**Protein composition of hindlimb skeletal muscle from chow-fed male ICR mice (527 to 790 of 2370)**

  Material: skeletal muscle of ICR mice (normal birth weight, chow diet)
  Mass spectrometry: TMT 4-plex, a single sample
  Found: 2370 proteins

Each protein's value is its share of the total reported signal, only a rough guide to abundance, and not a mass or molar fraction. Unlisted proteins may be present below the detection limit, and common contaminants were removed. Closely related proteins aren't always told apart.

Antithrombin-III (Serpinc1): 350 ppm; Dipeptidyl peptidase 3 (Dpp3): 350 ppm; Calumenin (Calu): 350 ppm; Prolyl endopeptidase (Prep): 350 ppm; Kinesin-1 heavy chain (Kif5b): 350 ppm; Acylamino-acid-releasing enzyme (Apeh): 350 ppm; Carbonyl reductase [NADPH] 2 (Cbr2): 350 ppm; Histone H2B type 1-P (Hist1h2bp/H2bc12/H2bc3/…): 350 ppm; Ceruloplasmin (Cp): 350 ppm; 5'-AMP-activated protein kinase catalytic subunit alpha-2 (Prkaa2): 350 ppm; Hydroxyacylglutathione hydrolase, mitochondrial (Hagh): 350 ppm; Tropomyosin alpha-4 chain (Tpm4): 350 ppm; Eukaryotic translation initiation factor 3 subunit C (Eif3c): 350 ppm; Glutaredoxin-3 (Glrx3): 350 ppm; Eukaryotic translation initiation factor 3 subunit A (Eif3a): 350 ppm; Sorting nexin-25 (Snx25): 350 ppm; Histone H4 (H4c1): 350 ppm; Carbonic anhydrase 2 (Ca2): 350 ppm; Peptidyl-prolyl cis-trans isomerase FKBP3 (Fkbp3): 350 ppm.
Threonine--tRNA ligase 1, cytoplasmic (Tars1): 340 ppm; Eukaryotic translation initiation factor 3 subunit J-A (Eif3j1/Eif3j2): 340 ppm; Aldo-keto reductase family 1 member B7 (Akr1b7): 340 ppm; Histidine--tRNA ligase, cytoplasmic (Hars1): 340 ppm; NADH-cytochrome b5 reductase 3 (Cyb5r3): 340 ppm; Serine-threonine kinase receptor-associated protein (Strap): 340 ppm; Hydroxysteroid dehydrogenase-like protein 2 (Hsdl2): 340 ppm; Peroxisomal carnitine O-octanoyltransferase (Crot): 340 ppm; Adenosine kinase (Adk): 340 ppm; Biliverdin reductase A (Blvra): 340 ppm; Large ribosomal subunit protein eL18 (Rpl18): 340 ppm; Talin-2 (Tln2): 340 ppm; RNA-splicing ligase RtcB homolog (Rtcb): 340 ppm; Synaptojanin-2-binding protein (Synj2bp): 340 ppm; MICOS complex subunit Mic26 (Apoo): 330 ppm; Citramalyl-CoA lyase, mitochondrial (Clybl): 330 ppm; Lysine--tRNA ligase (Kars1): 330 ppm; Heterogeneous nuclear ribonucleoprotein Q (Syncrip): 330 ppm; Pyruvate carboxylase, mitochondrial (Pc): 330 ppm.
Cytochrome b-c1 complex subunit 9 (Uqcr10): 330 ppm; Calcium-binding protein 39 (Cab39): 330 ppm; Ribonuclease inhibitor (Rnh1): 330 ppm; ATP-binding cassette sub-family C member 9 (Abcc9): 330 ppm; Proteasome subunit beta type-1 (Psmb1): 330 ppm; Heat shock protein HSP 90-alpha (Hsp90aa1): 330 ppm; Cytoplasmic aconitate hydratase (Aco1): 320 ppm; Mitochondrial import receptor subunit TOM70 (Tomm70): 320 ppm; Large ribosomal subunit protein uL4 (Rpl4): 320 ppm; AP-2 complex subunit alpha-2 (Ap2a2): 320 ppm; ATP-dependent RNA helicase DDX1 (Ddx1): 320 ppm; Mitogen-activated protein kinase 14 (Mapk14): 320 ppm; NADH dehydrogenase [ubiquinone] 1 alpha subcomplex subunit 12 (Ndufa12): 320 ppm; Small ribosomal subunit protein uS3 (Rps3): 320 ppm; S-adenosylmethionine synthase isoform type-2 (Mat2a): 320 ppm; Carbonic anhydrase 1 (Ca1): 320 ppm; Presequence protease, mitochondrial (Pitrm1): 320 ppm; Dual specificity mitogen-activated protein kinase kinase 2 (Map2k2): 320 ppm; Cytochrome c oxidase subunit 7A1, mitochondrial (Cox7a1): 310 ppm.
Small ribosomal subunit protein uS17 (Rps11): 310 ppm; Protein-glutamine gamma-glutamyltransferase 2 (Tgm2): 310 ppm; Glycerol-3-phosphate dehydrogenase 1-like protein (Gpd1l): 310 ppm; Delta(3,5)-Delta(2,4)-dienoyl-CoA isomerase, mitochondrial (Ech1): 310 ppm; [Pyruvate dehydrogenase (acetyl-transferring)] kinase isozyme 2, mitochondrial (Pdk2): 310 ppm; Cysteine--tRNA ligase, cytoplasmic (Cars1): 310 ppm; Nuclear protein localization protein 4 homolog (Nploc4): 310 ppm; Inactive phospholipase C-like protein 1 (Plcl1): 310 ppm; Enoyl-CoA delta isomerase 2 (Eci2): 310 ppm; Lipoamide acyltransferase component of branched-chain alpha-keto acid dehydrogenase complex, mitochondrial (Dbt): 310 ppm; Profilin-2 (Pfn2): 310 ppm; Serum paraoxonase/lactonase 3 (Pon3): 310 ppm; Sarcolemmal membrane-associated protein (Slmap): 310 ppm; Adenosine 5'-monophosphoramidase HINT1 (Hint1): 300 ppm; Mitochondrial import inner membrane translocase subunit TIM44 (Timm44): 300 ppm; Isoleucine--tRNA ligase, mitochondrial (Iars2): 300 ppm; EH domain-containing protein 1 (Ehd1): 300 ppm; Small ribosomal subunit protein uS9 (Rps16): 300 ppm; Calcium/calmodulin-dependent protein kinase type II subunit beta (Camk2b): 300 ppm.
Serine hydrolase BPHL (Bphl): 300 ppm; 14-3-3 protein eta (Ywhah): 300 ppm; Heterogeneous nuclear ribonucleoprotein U (Hnrnpu): 300 ppm; Proteasome subunit beta type-4 (Psmb4): 300 ppm; Alanine aminotransferase 1 (Gpt): 300 ppm; Cytosolic non-specific dipeptidase (Cndp2): 300 ppm; Signal transducer and activator of transcription 5B (Stat5b/Stat5a): 300 ppm; Ras-related protein Rab-11B (Rab11b/Rab11a): 300 ppm; Proteasome subunit beta type-7 (Psmb7): 300 ppm; Ferrochelatase, mitochondrial (Fech): 300 ppm; Asporin (Aspn): 300 ppm; Inositol monophosphatase 1 (Impa1): 300 ppm; Carbonyl reductase [NADPH] 1 (Cbr1): 290 ppm; Hydroxymethylglutaryl-CoA lyase, mitochondrial (Hmgcl): 290 ppm; Ubiquinone biosynthesis monooxygenase COQ6, mitochondrial (Coq6): 290 ppm; Protein phosphatase 1 regulatory subunit 7 (Ppp1r7): 290 ppm; Ras-related protein Rab-5B (Rab5b): 290 ppm; CDGSH iron-sulfur domain-containing protein 1 (Cisd1): 290 ppm; Nesprin-2 (Syne2): 280 ppm.
Histone H1.0 (H1-0): 280 ppm; Ras-related protein Rab-7a (Rab7a): 280 ppm; Serine/threonine-protein phosphatase 2A catalytic subunit beta isoform (Ppp2cb): 280 ppm; Myosin-8 (Myh8): 280 ppm; Monocarboxylate transporter 1 (Slc16a1): 280 ppm; Peptidyl-prolyl cis-trans isomerase F, mitochondrial (Ppif): 280 ppm; Threonine--tRNA ligase 2, cytoplasmic (Tars3): 280 ppm; L-2-hydroxyglutarate dehydrogenase, mitochondrial (L2hgdh): 280 ppm; Large ribosomal subunit protein eL27 (Rpl27): 280 ppm; Trimeric intracellular cation channel type A (Tmem38a): 280 ppm; 26S proteasome regulatory subunit 6A (Psmc3): 280 ppm; Sulfite oxidase, mitochondrial (Suox): 280 ppm; Inorganic pyrophosphatase (Ppa1): 280 ppm; 6-phosphogluconate dehydrogenase, decarboxylating (Pgd): 270 ppm; Activator of 90 kDa heat shock protein ATPase homolog 1 (Ahsa1): 270 ppm; Poly(rC)-binding protein 2 (Pcbp2): 270 ppm; Secernin-3 (Scrn3): 270 ppm; Elongation factor 1-beta (Eef1b): 270 ppm; V-type proton ATPase catalytic subunit A (Atp6v1a): 270 ppm.
Ras-related protein Rab-14 (Rab14): 270 ppm; Small ribosomal subunit protein eS4 (Rps4x): 270 ppm; Cytoplasmic dynein 1 light intermediate chain 1 (Dync1li1): 270 ppm; 1,4-alpha-glucan-branching enzyme (Gbe1): 270 ppm; Tyrosine-protein phosphatase non-receptor type 11 (Ptpn11): 270 ppm; UMP-CMP kinase (Cmpk1): 270 ppm; Proteasome subunit alpha type-6 (Psma6): 270 ppm; Isochorismatase domain-containing protein 1 (Isoc1): 270 ppm; Mimecan (Ogn): 270 ppm; Endoplasmic reticulum resident protein 44 (Erp44): 270 ppm; Alpha-actinin-4 (Actn4): 270 ppm; Pyridoxal phosphate homeostasis protein (Plpbp): 270 ppm; Septin-7 (Septin7): 270 ppm; Tripeptidyl-peptidase 2 (Tpp2): 270 ppm; Protein ERGIC-53 (Lman1): 270 ppm; NADH dehydrogenase [ubiquinone] 1 beta subcomplex subunit 10 (Ndufb10): 260 ppm; SH3 domain-binding glutamic acid-rich protein (Sh3bgr): 260 ppm; Asparagine--tRNA ligase, cytoplasmic (Nars1): 260 ppm; Importin subunit beta-1 (Kpnb1): 260 ppm.
Large ribosomal subunit protein uL10 (Rplp0): 260 ppm; Cdc42-interacting protein 4 (Trip10): 260 ppm; Mitogen-activated protein kinase 12 (Mapk12): 260 ppm; COP9 signalosome complex subunit 2 (Cops2): 260 ppm; 26S proteasome non-ATPase regulatory subunit 14 (Psmd14): 260 ppm; EH domain-binding protein 1-like protein 1 (Ehbp1l1): 260 ppm; Programmed cell death protein 5 (Pdcd5): 260 ppm; Peroxisomal multifunctional enzyme type 2 (Hsd17b4): 260 ppm; Nucleoside diphosphate kinase A (Nme1): 260 ppm; Alcohol dehydrogenase 1 (Adh1): 260 ppm; Epimerase family protein SDR39U1 (Sdr39u1): 260 ppm; NADH-cytochrome b5 reductase 1 (Cyb5r1): 260 ppm; Eukaryotic translation initiation factor 3 subunit G (Eif3g): 260 ppm; 26S proteasome regulatory subunit 10B (Psmc6): 260 ppm; Small ribosomal subunit protein uS5 (Rps2): 260 ppm; Maleylacetoacetate isomerase (Gstz1): 260 ppm; Eukaryotic translation initiation factor 2 subunit 1 (Eif2s1): 260 ppm; Insulin-degrading enzyme (Ide): 250 ppm; Methanethiol oxidase (Selenbp1/Selenbp2): 250 ppm.
N-lysine methyltransferase SMYD2 (Smyd2): 250 ppm; Short/branched chain specific acyl-CoA dehydrogenase, mitochondrial (Acadsb): 250 ppm; COP9 signalosome complex subunit 1 (Gps1): 250 ppm; Sodium/potassium-transporting ATPase subunit beta-2 (Atp1b2): 250 ppm; Protein disulfide-isomerase A4 (Pdia4): 250 ppm; Isoaspartyl peptidase/L-asparaginase (Asrgl1): 250 ppm; E3 ubiquitin-protein ligase UBR4 (Ubr4): 250 ppm; Ras-related C3 botulinum toxin substrate 1 (Rac1/Rac2/Rac3): 250 ppm; ADP-ribosylation factor 1 (Arf1/Arf3/Arf2): 250 ppm; Adenylate kinase 2, mitochondrial (Ak2): 250 ppm; Stromal interaction molecule 1 (Stim1): 250 ppm; Gephyrin (Gphn): 250 ppm; SH3 and cysteine-rich domain-containing protein 3 (Stac3): 250 ppm; Clustered mitochondria protein homolog (Cluh): 250 ppm; Dehydrogenase/reductase SDR family member 7C (Dhrs7c): 250 ppm; Y-box-binding protein 3 (Ybx3): 250 ppm; Hepatoma-derived growth factor (Hdgf): 250 ppm; Endoribonuclease LACTB2 (Lactb2): 250 ppm; SERPINE1 mRNA-binding protein 1 (Serbp1): 250 ppm.
Heat shock protein beta-6 (Hspb6): 240 ppm; Neudesin (Nenf): 240 ppm; Tubulin alpha-4A chain (Tuba4a): 240 ppm; Aflatoxin B1 aldehyde reductase member 2 (Akr7a2): 240 ppm; Vesicle-trafficking protein SEC22b (Sec22b): 240 ppm; Glutamine--tRNA ligase (Qars1): 240 ppm; Alpha-1-antitrypsin 1-2 (Serpina1b): 240 ppm; Ras-related protein R-Ras2 (Rras2): 240 ppm; Ankyrin repeat domain-containing protein 2 (Ankrd2): 240 ppm; Apolipoprotein E (Apoe): 240 ppm; Dual specificity protein phosphatase 3 (Dusp3): 240 ppm; Acyl-CoA dehydrogenase family member 10 (Acad10): 240 ppm; Delta-sarcoglycan (Sgcd): 240 ppm; Mitochondrial potassium channel ATP-binding subunit (Abcb8): 240 ppm; Annexin A3 (Anxa3): 240 ppm; Eukaryotic translation initiation factor 3 subunit L (Eif3l): 240 ppm; Protein phosphatase 1 regulatory subunit 12B (Ppp1r12b): 240 ppm; Prostamide/prostaglandin F synthase (Prxl2b): 240 ppm; Cytochrome c oxidase subunit 7B, mitochondrial (Cox7b): 230 ppm.
Adipocyte plasma membrane-associated protein (Apmap): 230 ppm; Importin subunit alpha-4 (Kpna3): 230 ppm; Dynactin subunit 2 (Dctn2): 230 ppm; Aspartyl aminopeptidase (Dnpep): 230 ppm; Cullin-3 (Cul3): 230 ppm; Proteasome subunit beta type-6 (Psmb6): 230 ppm; Receptor expression-enhancing protein 5 (Reep5): 230 ppm; Hsp90 co-chaperone Cdc37 (Cdc37): 230 ppm; Small ribosomal subunit protein uS2 (Rpsa): 230 ppm; Quinone oxidoreductase (Cryz): 230 ppm; Prolyl-tRNA synthetase associated domain-containing protein 1 (Prorsd1): 230 ppm; Profilin-1 (Pfn1): 230 ppm; Large ribosomal subunit protein eL34 (Rpl34): 230 ppm; Glutathione S-transferase kappa 1 (Gstk1): 230 ppm; Ras-related protein Rab-18 (Rab18): 230 ppm; NADH dehydrogenase [ubiquinone] 1 beta subcomplex subunit 7 (Ndufb7): 230 ppm; Aminoacyl tRNA synthase complex-interacting multifunctional protein 1 (Aimp1): 230 ppm; DCN1-like protein 2 (Dcun1d2): 230 ppm; Calsequestrin-2 (Casq2): 230 ppm.
Hypoxia-inducible factor 1-alpha inhibitor (Hif1an): 230 ppm; Eukaryotic initiation factor 4A-I (Eif4a1): 220 ppm; Methionine--tRNA ligase, cytoplasmic (Mars1): 220 ppm; Trimeric intracellular cation channel type B (Tmem38b): 220 ppm; Myosin light chain kinase, smooth muscle (Mylk): 220 ppm; Exopolyphosphatase PRUNE1 (Prune1): 220 ppm; Heterogeneous nuclear ribonucleoprotein L (Hnrnpl): 220 ppm; Ras suppressor protein 1 (Rsu1): 220 ppm; Protein phosphatase 1B (Ppm1b): 220 ppm; Large ribosomal subunit protein uL16 (Rpl10/Rpl10l): 220 ppm; Farnesyl pyrophosphate synthase (Fdps): 220 ppm; Serine/threonine-protein kinase Nek7 (Nek7): 220 ppm; Synaptopodin 2-like protein (Synpo2l): 220 ppm; Coagulation factor XIII A chain (F13a1): 220 ppm; Probable ATP-dependent RNA helicase DDX5 (Ddx5): 220 ppm; Acyl-protein thioesterase 1 (Lypla1): 220 ppm; Large ribosomal subunit protein uL1 (Rpl10a): 220 ppm; Fructose-2,6-bisphosphatase TIGAR (Tigar): 220 ppm; Ras-related protein Rab-2A (Rab2a/Rab2b): 220 ppm.
Integrin beta-1 (Itgb1): 220 ppm; Glutathione peroxidase 1 (Gpx1): 220 ppm; 3-hydroxyisobutyrate dehydrogenase, mitochondrial (Hibadh): 220 ppm; Acidic leucine-rich nuclear phosphoprotein 32 family member A (Anp32a/Anp32c): 220 ppm; Gamma-synuclein (Sncg): 210 ppm; Alpha-2-macroglobulin receptor-associated protein (Lrpap1): 210 ppm; Small ribosomal subunit protein eS6 (Rps6): 210 ppm; Elongation factor G, mitochondrial (Gfm1): 210 ppm; Kelch-like protein 40 (Klhl40): 210 ppm; Eukaryotic peptide chain release factor GTP-binding subunit ERF3A (Gspt1/Gspt2): 210 ppm; Dual specificity mitogen-activated protein kinase kinase 4 (Map2k4): 210 ppm; Echinoderm microtubule-associated protein-like 2 (Eml2): 210 ppm; [Pyruvate dehydrogenase [acetyl-transferring]]-phosphatase 1, mitochondrial (Pdp1): 210 ppm; Ubiquitin carboxyl-terminal hydrolase isozyme L3 (Uchl3/Uchl4): 210 ppm; EH domain-containing protein 4 (Ehd4): 210 ppm; Serpin H1 (Serpinh1): 210 ppm; Annexin A1 (Anxa1): 210 ppm; N-acetyltaurine hydrolase (Pter): 210 ppm; Isobutyryl-CoA dehydrogenase, mitochondrial (Acad8): 210 ppm.
Mitochondrial import receptor subunit TOM40 homolog (Tomm40): 210 ppm; Spliceosome RNA helicase Ddx39b (Ddx39b): 210 ppm; RNA-binding protein FXR1 (Fxr1): 210 ppm; Proteasome activator complex subunit 1 (Psme1): 210 ppm; Cullin-2 (Cul2): 210 ppm; Actin-related protein 2/3 complex subunit 4 (Arpc4): 210 ppm; Destrin (Dstn): 200 ppm; ATP synthase F(1) complex subunit epsilon, mitochondrial (Atp5f1e): 200 ppm; Eukaryotic translation initiation factor 4 gamma 2 (Eif4g2): 200 ppm; Small ribosomal subunit protein eS8 (Rps8): 200 ppm; Dual specificity mitogen-activated protein kinase kinase 6 (Map2k6): 200 ppm; Heterogeneous nuclear ribonucleoprotein K (Hnrnpk): 200 ppm; 26S proteasome non-ATPase regulatory subunit 13 (Psmd13): 200 ppm; COP9 signalosome complex subunit 5 (Cops5): 200 ppm; V-type proton ATPase subunit E 1 (Atp6v1e1): 200 ppm; Synaptobrevin homolog YKT6 (Ykt6): 200 ppm; Acyl-coenzyme A thioesterase 13 (Acot13): 200 ppm.